Headspace volatiles of fingerroot (Boesenbergia rotunda) rhizome from Indonesia

Fingerroot, or temu kunci, is a ginger-family rhizome used as a spice and in traditional medicine in Southeast Asia. Sliced rhizome grown in Indonesia was heated in a headspace vial. The released volatiles were collected on a solid-phase microextraction fibre and identified by gas chromatography–mass spectrometry.

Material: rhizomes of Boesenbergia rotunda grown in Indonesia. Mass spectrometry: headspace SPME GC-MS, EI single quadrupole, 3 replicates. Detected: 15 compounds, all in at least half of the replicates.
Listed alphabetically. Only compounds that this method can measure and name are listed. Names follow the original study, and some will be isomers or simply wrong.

- alpha-Pinene
- alpha-Terpineol
- beta-Myrcene
- beta-Ocimene
- Borneol
- Camphene
- Camphor
- Eucalyptol
- Limonene
- Linalool
- Neral
- Terpinolene
- trans-alpha-Bergamotene
- trans-beta-Ocimene
- Tricyclene

Monoterpenes dominate the list, including the ocimenes, camphene, tricyclene, camphor, borneol, eucalyptol and linalool. The sesquiterpene trans-alpha-bergamotene is also present. Non-volatile constituents of the rhizome, such as its flavonoids, cannot be captured by this method.